Title: FABP1, Fatty acid-binding protein, liver in Gallus gallus

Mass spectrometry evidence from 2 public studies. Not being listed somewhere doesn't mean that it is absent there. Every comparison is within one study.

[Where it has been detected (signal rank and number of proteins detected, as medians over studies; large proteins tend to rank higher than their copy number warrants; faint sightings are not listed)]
- liver | rank 2 of 5300 (1 study)
- blood plasma | rank 98 of 660 (1 study)

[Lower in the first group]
- resilient vs susceptible birds, 48 h after H7N1 HPAIV infection, in blood plasma of Ross 308 broiler chickens: quantified only in susceptible 48 h (n=2)